Title: ATP phosphoribosyltransferase (hisG) in Proteus mirabilis

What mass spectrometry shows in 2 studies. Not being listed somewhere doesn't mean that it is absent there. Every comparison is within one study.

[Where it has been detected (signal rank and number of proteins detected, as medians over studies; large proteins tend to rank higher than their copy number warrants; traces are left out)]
* biofilm (Proteus mirabilis with Escherichia coli) — rank 1600 of 5300 (1 study)
* biofilm (Proteus mirabilis with Escherichia coli with Enterococcus faecalis) — rank 1800 of 5700 (1 study)
* biofilm (Proteus mirabilis with Enterococcus faecalis) — rank 1900 of 5000 (1 study)
* cultured cells — rank 1100 of 1700 (1 study)